Sus scrofa TGFBI, Transforming growth factor-beta-induced protein ig-h3

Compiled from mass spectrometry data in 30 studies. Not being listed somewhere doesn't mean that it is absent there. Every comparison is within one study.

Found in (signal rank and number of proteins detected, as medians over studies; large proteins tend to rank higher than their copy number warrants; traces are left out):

- breast: no. 62 of 2200 (1 study)
- lung lower lobe: no. 140 of 3200 (1 study)
- lung upper lobe: no. 170 of 2900 (1 study)
- lung: no. 220 of 4600 (1 study)
- lung: no. 280 of 4200 (2 studies, 260 to 300)
- left atrium: no. 320 of 5200 (1 study)
- blood plasma: no. 160 of 1000 (1 study)
- right atrium: no. 410 of 5200 (1 study)
- longissimus dorsi muscle: no. 460 of 5100 (1 study)
- right ventricle: no. 540 of 5000 (1 study)
- articular cartilage: no. 220 of 520 (1 study)
- left ventricle: no. 700 of 5000 (1 study)
- heart: no. 550 of 2400 (1 study)
- artery: no. 550 of 2100 (1 study)
- blood serum: no. 220 of 320 (1 study)
- fermented sausage (Sus scrofa with Lactococcus lactis): no. 550 of 1900 (1 study)
- granulosa cells: no. 760 of 3700 (2 studies, 180 to 1300)
- anterior pituitary cells: no. 1100 of 6400 (1 study)
- kidney: no. 800 of 3300 (1 study)
- cerebrospinal fluid: no. 390 of 740 (1 study)
- stomach pylorus: no. 790 of 3000 (1 study)
- endometrium: no. 1100 of 5100 (1 study)
- distal colon: no. 860 of 3200 (1 study)
- liver: no. 1100 of 5600 (1 study)
- proximal colon: no. 950 of 3500 (1 study)
- pancreas: no. 1400 of 6500 (2 studies, 1000 to 1800)
- heart left ventricle: no. 910 of 2400 (2 studies, 760 to 1000)
- skeletal muscle: no. 1100 of 3000 (1 study)
- duodenum: no. 1400 of 3500 (1 study)
- glomerulus: no. 890 of 1400 (1 study)
- jejunum: no. 1500 of 3500 (1 study)
- ileum: no. 1500 of 3300 (1 study)

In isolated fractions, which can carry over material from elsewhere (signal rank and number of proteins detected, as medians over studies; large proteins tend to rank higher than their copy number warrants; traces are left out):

- breast, decellularized extracellular matrix: no. 13 of 1300 (1 study)
- adrenal cortex, extracellular matrix: no. 6 of 66 (1 study)
- heart, extracellular matrix: no. 33 of 530 (1 study)
- small intestine, extracellular matrix: no. 50 of 700 (1 study)
- stomach, extracellular matrix: no. 47 of 560 (1 study)
- esophagus, decellularized extracellular matrix: no. 21 of 93 (1 study)
- small intestine, decellularized extracellular matrix: no. 39 of 320 (1 study)
- stomach, decellularized extracellular matrix: no. 58 of 310 (1 study)
- blood plasma, depleted of abundant proteins: no. 180 of 1100 (1 study)
- artery, decellularized extracellular matrix: no. 300 of 2400 (1 study)

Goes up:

- skeletal muscle (tibialis cranialis) of 3.5-month-old pigs | Duchenne muscular dystrophy model (DMD exon 52 deletion) vs wild type | 3.2-fold (n=3)

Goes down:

- longissimus dorsi muscle of large-body Lijiang pigs | 6 months vs 0 months old, large-body Lijiang pigs | 2.1-fold (n=3)
- decellularized stomach extracellular matrix from pigs | adult pig vs piglet source tissue | 2.6-fold (n=3)